sup-35, Regulator of microtubule dynamics protein 1, Caenorhabditis elegans

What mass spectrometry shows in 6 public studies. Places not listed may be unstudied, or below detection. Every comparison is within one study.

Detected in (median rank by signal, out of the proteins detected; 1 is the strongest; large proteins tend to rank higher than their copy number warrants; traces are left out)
• whole body  no. 1600 of 5100 (2 studies, 1000 to 2200)
• whole animal  no. 3000 of 5500 (2 studies, 2600 to 3400)
• whole organism  no. 3100 of 5100 (2 studies, 2600 to 3600)

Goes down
• adult day 12 vs adult day 2, both control RNAi, in whole adult Caenorhabditis elegans worms fed E. coli HT115: 6.8× (n=5)